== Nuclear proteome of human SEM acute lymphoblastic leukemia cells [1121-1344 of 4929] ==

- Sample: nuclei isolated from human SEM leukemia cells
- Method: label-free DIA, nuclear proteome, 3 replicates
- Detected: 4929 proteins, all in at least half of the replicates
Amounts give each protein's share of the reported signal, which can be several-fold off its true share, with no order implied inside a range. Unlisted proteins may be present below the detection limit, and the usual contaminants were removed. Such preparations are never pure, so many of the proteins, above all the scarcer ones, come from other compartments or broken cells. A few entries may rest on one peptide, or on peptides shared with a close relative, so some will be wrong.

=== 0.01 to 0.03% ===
{"gene": "AAK1", "annotated_in": "cell membrane and membrane"}
{"gene": "AKAP1", "annotated_in": "mitochondrion"}
{"gene": "ANAPC7", "annotated_in": "cytoplasm and cytoskeleton"}
{"gene": "ANP32E", "annotated_in": "cytoplasm and nucleus"}
{"gene": "ANTXR2", "annotated_in": "cell membrane and endoplasmic reticulum"}
{"gene": "AP2B1", "annotated_in": "cell membrane and membrane"}
{"gene": "APOO", "annotated_in": "mitochondrion and secreted"}
{"gene": "ARHGEF12", "annotated_in": "cytoplasm and membrane"}
{"gene": "ARID4B", "annotated_in": "nucleus and cytoplasm"}
{"gene": "ARMC1", "annotated_in": "cytoplasm and mitochondrion"}
{"gene": "BCL11A", "annotated_in": "cytoplasm and nucleus"}
{"gene": "BRI3BP", "annotated_in": "mitochondrion"}
{"gene": "BTK", "annotated_in": "cytoplasm and cell membrane"}
{"gene": "BUD23", "annotated_in": "nucleus and nucleoplasm"}
{"gene": "CCNK", "annotated_in": "nucleus"}
{"gene": "CCT3", "annotated_in": "cytoplasm"}
{"gene": "CDC27", "annotated_in": "nucleus and cytoplasm"}
{"gene": "CDK12", "annotated_in": "nucleus"}
{"gene": "CDK9", "annotated_in": "nucleus and cytoplasm"}
{"gene": "CHD1", "annotated_in": "nucleus and cytoplasm"}
{"gene": "CHD7", "annotated_in": "nucleus and nucleolus"}
{"gene": "CHEK1", "annotated_in": "nucleus and chromosome"}
{"gene": "CKS2", "annotated_in": ""}
{"gene": "CNOT1", "annotated_in": "cytoplasm and p-body"}
{"gene": "CWC22", "annotated_in": "nucleus"}
{"gene": "CXXC1", "annotated_in": "nucleus"}
{"gene": "CXXC5", "annotated_in": "nucleus and cytoplasm"}
{"gene": "CYB5B", "annotated_in": "mitochondrion"}
{"gene": "CYFIP2", "annotated_in": "cytoplasm and nucleus"}
{"gene": "DDAH2", "annotated_in": "cytoplasm and mitochondrion"}
{"gene": "DDX49", "annotated_in": "nucleus and nucleolus"}
{"gene": "DERL1", "annotated_in": "endoplasmic reticulum"}
{"gene": "DGAT1", "annotated_in": "endoplasmic reticulum"}
{"gene": "DYNLRB1", "annotated_in": "cytoplasm and cytoskeleton"}
{"gene": "EHD4", "annotated_in": "early endosome membrane and recycling endosome membrane"}
{"gene": "ELMO2", "annotated_in": "cytoplasm and cytosol"}
{"gene": "ENO1", "annotated_in": "cytoplasm and cell membrane"}
{"gene": "EP400", "annotated_in": "nucleus"}
{"gene": "EPS15L1", "annotated_in": "cell membrane and nucleus"}
{"gene": "ERLIN2", "annotated_in": "endoplasmic reticulum"}
{"gene": "ESYT2", "annotated_in": "cell membrane and endoplasmic reticulum"}
{"gene": "EXOSC10", "annotated_in": "cytoplasm and nucleus"}
{"gene": "EXOSC6", "annotated_in": "cytoplasm and nucleus"}
{"gene": "FADS2", "annotated_in": "endoplasmic reticulum"}
{"gene": "FAM162A", "annotated_in": "mitochondrion"}
{"gene": "FOXJ3", "annotated_in": "nucleus"}
{"gene": "GEMIN5", "annotated_in": "nucleus and nucleoplasm"}
{"gene": "GNAI3", "annotated_in": "cytoplasm and cell membrane"}
{"gene": "GNPNAT1", "annotated_in": "Golgi and endosome membrane"}
{"gene": "GOLGB1", "annotated_in": "Golgi"}
{"gene": "GORASP2", "annotated_in": "Golgi and endoplasmic reticulum"}
{"gene": "GRWD1", "annotated_in": "nucleus and nucleolus"}
{"gene": "GTF2F1", "annotated_in": "nucleus"}
{"gene": "GTPBP1", "annotated_in": "cytoplasm"}
{"gene": "HVCN1", "annotated_in": "cell membrane and apical cell membrane"}
{"gene": "IARS1", "annotated_in": "cytoplasm and cytosol"}
{"gene": "IMMP1L", "annotated_in": "mitochondrion"}
{"gene": "INTS3", "annotated_in": "nucleus and cytoplasm"}
{"gene": "IRF2BP1", "annotated_in": "nucleus"}
{"gene": "KAT7", "annotated_in": "nucleus and chromosome"}
{"gene": "KDM3B", "annotated_in": "nucleus"}
{"gene": "LSM14A", "annotated_in": "cytoplasm and p-body"}
{"gene": "MACF1", "annotated_in": ""}
{"gene": "MAP4K4", "annotated_in": "cytoplasm"}
{"gene": "MAPK1", "annotated_in": "cytoplasm and cytoskeleton"}
{"gene": "MARCKSL1", "annotated_in": "cytoplasm and cytoskeleton"}
{"gene": "MBNL1", "annotated_in": "nucleus and cytoplasm"}
{"gene": "MDC1", "annotated_in": "nucleus and chromosome"}
{"gene": "MECP2", "annotated_in": "nucleus"}
{"gene": "MED20", "annotated_in": "nucleus"}
{"gene": "MORC2", "annotated_in": "nucleus and cytoplasm"}
{"gene": "MRPL10", "annotated_in": "mitochondrion"}
{"gene": "MRPL11", "annotated_in": "mitochondrion"}
{"gene": "MRPL22", "annotated_in": "mitochondrion"}
{"gene": "MRPL24", "annotated_in": "mitochondrion"}
{"gene": "MRPL39", "annotated_in": "mitochondrion"}
{"gene": "MRPL41", "annotated_in": "mitochondrion"}
{"gene": "MRPL48", "annotated_in": "mitochondrion"}
{"gene": "MRPL58", "annotated_in": "mitochondrion"}
{"gene": "MTHFD1L", "annotated_in": "mitochondrion"}
{"gene": "NCBP3", "annotated_in": "nucleus and cytoplasm"}
{"gene": "NCOR2", "annotated_in": "nucleus"}
{"gene": "NDUFC2", "annotated_in": "mitochondrion"}
{"gene": "NDUFS6", "annotated_in": "mitochondrion"}
{"gene": "NFYA", "annotated_in": "nucleus"}
{"gene": "NSD3", "annotated_in": "nucleus and chromosome"}
{"gene": "NSL1", "annotated_in": "nucleus and chromosome"}
{"gene": "NSMCE3", "annotated_in": "cytoplasm and nucleus"}
{"gene": "NUMA1", "annotated_in": "nucleus and nucleoplasm"}
{"gene": "NUP50", "annotated_in": "nucleus and nuclear pore complex"}
{"gene": "NUP93", "annotated_in": "nucleus and nuclear pore complex"}
{"gene": "ORC5", "annotated_in": "nucleus and chromosome"}
{"gene": "PACS1", "annotated_in": "Golgi"}
{"gene": "PDCD10", "annotated_in": "cytoplasm and Golgi"}
{"gene": "PEF1", "annotated_in": "cytoplasm and endoplasmic reticulum"}
{"gene": "PNKD", "annotated_in": "cell membrane and mitochondrion"}
{"gene": "PNO1", "annotated_in": "nucleus and nucleolus"}
{"gene": "POLG2", "annotated_in": "mitochondrion"}
{"gene": "POLR2B", "annotated_in": "nucleus"}
{"gene": "POLR2E", "annotated_in": "nucleus and nucleolus"}
{"gene": "POLR2L", "annotated_in": "nucleus and nucleolus"}
{"gene": "PPWD1", "annotated_in": "nucleus"}
{"gene": "PRPF31", "annotated_in": "nucleus and cajal body"}
{"gene": "PRPF38A", "annotated_in": "nucleus"}
{"gene": "PUM2", "annotated_in": "cytoplasm and cytoplasmic granule"}
{"gene": "PYM1", "annotated_in": "cytoplasm and nucleus"}
{"gene": "RAB5A", "annotated_in": "cell membrane and early endosome membrane"}
{"gene": "RAB5B", "annotated_in": "cell membrane and early endosome membrane"}
{"gene": "RAP1A", "annotated_in": "cell membrane and cytoplasm"}
{"gene": "RING1", "annotated_in": "nucleus"}
{"gene": "RNASEH2A", "annotated_in": "nucleus"}
{"gene": "RPS19", "annotated_in": "cytoplasm and nucleus"}
{"gene": "RPS21", "annotated_in": "cytoplasm and cytosol"}
{"gene": "RPS7", "annotated_in": "cytoplasm and cytoskeleton"}
{"gene": "RPS8", "annotated_in": "cytoplasm and membrane"}
{"gene": "SCCPDH", "annotated_in": ""}
{"gene": "SFXN3", "annotated_in": "mitochondrion"}
{"gene": "SLC25A12", "annotated_in": "mitochondrion"}
{"gene": "SLC35B2", "annotated_in": "Golgi"}
{"gene": "SLC9A3R1", "annotated_in": ""}
{"gene": "SMARCAL1", "annotated_in": "nucleus"}
{"gene": "SMG9", "annotated_in": ""}
{"gene": "SP3", "annotated_in": "nucleus and pml body"}
{"gene": "SRPK1", "annotated_in": "cytoplasm and nucleus"}
{"gene": "SRRM2", "annotated_in": "nucleus"}
{"gene": "SYF2", "annotated_in": "nucleus"}
{"gene": "TAF5", "annotated_in": "nucleus"}
{"gene": "TCF12", "annotated_in": "nucleus"}
{"gene": "TCP1", "annotated_in": "cytoplasm and cytosol"}
{"gene": "TIMM17B", "annotated_in": "mitochondrion"}
{"gene": "TIMM21", "annotated_in": "mitochondrion"}
{"gene": "TIMMDC1", "annotated_in": "mitochondrion"}
{"gene": "TMEM126B", "annotated_in": "mitochondrion"}
{"gene": "TMEM160", "annotated_in": "mitochondrion"}
{"gene": "TMX1", "annotated_in": "endoplasmic reticulum and mitochondrion"}
{"gene": "TOMM5", "annotated_in": "mitochondrion"}
{"gene": "TPX2", "annotated_in": "nucleus and cytoplasm"}
{"gene": "TRIM33", "annotated_in": "nucleus"}
{"gene": "TRMT112", "annotated_in": "nucleus and nucleoplasm"}
{"gene": "TUFM", "annotated_in": "mitochondrion"}
{"gene": "VPS25", "annotated_in": "cytoplasm and endosome membrane"}
{"gene": "WDHD1", "annotated_in": "nucleus and nucleoplasm"}
{"gene": "WDR5", "annotated_in": "nucleus"}
{"gene": "YARS2", "annotated_in": "mitochondrion"}
{"gene": "ZGPAT", "annotated_in": "nucleus"}
{"gene": "ZMAT2", "annotated_in": "nucleus"}
{"gene": "ZNF346", "annotated_in": "nucleus and nucleolus"}
{"gene": "ZNF384", "annotated_in": "nucleus"}
{"gene": "ZNF593", "annotated_in": "nucleus and nucleolus"}
{"gene": "ZNF598", "annotated_in": "cytoplasm and cytosol"}

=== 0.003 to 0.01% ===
{"symbol": "ASF1A", "annotated_in": "nucleus and chromosome"}
{"symbol": "ATP6V1A", "annotated_in": "cytoplasm and cytosol"}
{"symbol": "CCDC124", "annotated_in": "cytoplasm and cytoskeleton"}
{"symbol": "CCNA2", "annotated_in": "nucleus and cytoplasm"}
{"symbol": "CDK6", "annotated_in": "cytoplasm and nucleus"}
{"symbol": "CMSS1", "annotated_in": ""}
{"symbol": "CS", "annotated_in": "mitochondrion"}
{"symbol": "DNAJB1", "annotated_in": "cytoplasm and nucleus"}
{"symbol": "DNAJC2", "annotated_in": "nucleus and cytoplasm"}
{"symbol": "DNAJC30", "annotated_in": "mitochondrion"}
{"symbol": "DOCK11", "annotated_in": ""}
{"symbol": "DRAP1", "annotated_in": "nucleus"}
{"symbol": "EEF1A2", "annotated_in": "endoplasmic reticulum"}
{"symbol": "EIF4G3", "annotated_in": ""}
{"symbol": "EIF6", "annotated_in": "cytoplasm and nucleus"}
{"symbol": "EMC3", "annotated_in": "endoplasmic reticulum"}
{"symbol": "EPRS1", "annotated_in": "cytoplasm and cytosol"}
{"symbol": "EXOC7", "annotated_in": "cytoplasm and cytosol"}
{"symbol": "FBXO28", "annotated_in": "chromosome and centromere"}
{"symbol": "FXR1", "annotated_in": "cytoplasm and cytoplasmic ribonucleoprotein granule"}
{"symbol": "GEMIN4", "annotated_in": "cytoplasm and nucleus"}
{"symbol": "GTF2B", "annotated_in": "nucleus and chromosome"}
{"symbol": "GUF1", "annotated_in": "mitochondrion"}
{"symbol": "HS2ST1", "annotated_in": "Golgi"}
{"symbol": "ITSN2", "annotated_in": "cytoplasm"}
{"symbol": "KCNAB2", "annotated_in": "cytoplasm and membrane"}
{"symbol": "KIAA1143", "annotated_in": ""}
{"symbol": "LDHB", "annotated_in": "cytoplasm and mitochondrion"}
{"symbol": "LMAN2", "annotated_in": "endoplasmic reticulum and Golgi"}
{"symbol": "LRRFIP2", "annotated_in": ""}
{"symbol": "LSM6", "annotated_in": "cytoplasm and nucleus"}
{"symbol": "MBD1", "annotated_in": "nucleus and chromosome"}
{"symbol": "MDN1", "annotated_in": "nucleus and nucleolus"}
{"symbol": "MED1", "annotated_in": "nucleus"}
{"symbol": "MRPL37", "annotated_in": "mitochondrion"}
{"symbol": "MRPL55", "annotated_in": "mitochondrion"}
{"symbol": "MTHFD2", "annotated_in": "mitochondrion"}
{"symbol": "NAPA", "annotated_in": "cell membrane"}
{"symbol": "NTPCR", "annotated_in": ""}
{"symbol": "NUP153", "annotated_in": "nucleus and nuclear pore complex"}
{"symbol": "PAXX", "annotated_in": "nucleus and chromosome"}
{"symbol": "PDHB", "annotated_in": "mitochondrion"}
{"symbol": "PDK3", "annotated_in": "mitochondrion"}
{"symbol": "PICALM", "annotated_in": "cell membrane and membrane"}
{"symbol": "PPP1R12A", "annotated_in": "cytoplasm and cytoskeleton"}
{"symbol": "PRCC", "annotated_in": "nucleus"}
{"symbol": "PRDX2", "annotated_in": "cytoplasm"}
{"symbol": "PRDX3", "annotated_in": "mitochondrion and cytoplasm"}
{"symbol": "RHOA", "annotated_in": "cell membrane and cytoplasm"}
{"symbol": "RNF2", "annotated_in": "nucleus and cytoplasm"}
{"symbol": "RPL31", "annotated_in": "cytoplasm"}
{"symbol": "RPS12", "annotated_in": "cytoplasm and nucleus"}
{"symbol": "RPS3A", "annotated_in": "cytoplasm and nucleus"}
{"symbol": "RSRC1", "annotated_in": "nucleus and cytoplasm"}
{"symbol": "SAP18", "annotated_in": "nucleus and cytoplasm"}
{"symbol": "SEC23A", "annotated_in": "cytoplasmic vesicle and copii-coated vesicle membrane"}
{"symbol": "SETDB1", "annotated_in": "nucleus and cytoplasm"}
{"symbol": "SH3KBP1", "annotated_in": "cytoplasm and cytoskeleton"}
{"symbol": "SIPA1", "annotated_in": "nucleus and cytoplasm"}
{"symbol": "SLC25A4", "annotated_in": "mitochondrion and membrane"}
{"symbol": "STMN1", "annotated_in": "cytoplasm and cytoskeleton"}
{"symbol": "SUGP2", "annotated_in": "nucleus"}
{"symbol": "SUPT6H", "annotated_in": "nucleus"}
{"symbol": "TBL3", "annotated_in": "nucleus and nucleolus"}
{"symbol": "TIMM10", "annotated_in": "mitochondrion"}
{"symbol": "TMEM214", "annotated_in": "endoplasmic reticulum"}
{"symbol": "TMOD3", "annotated_in": "cytoplasm and cytoskeleton"}
{"symbol": "TRABD", "annotated_in": ""}
{"symbol": "UBAP2", "annotated_in": "nucleus and chromosome"}
{"symbol": "USP22", "annotated_in": "nucleus and cytoplasm"}
{"symbol": "WDR48", "annotated_in": "nucleus and cytoplasm"}
{"symbol": "WDR77", "annotated_in": "nucleus and cytoplasm"}
{"symbol": "WIZ", "annotated_in": "nucleus"}
{"symbol": "ZAP70", "annotated_in": "cytoplasm and cell membrane"}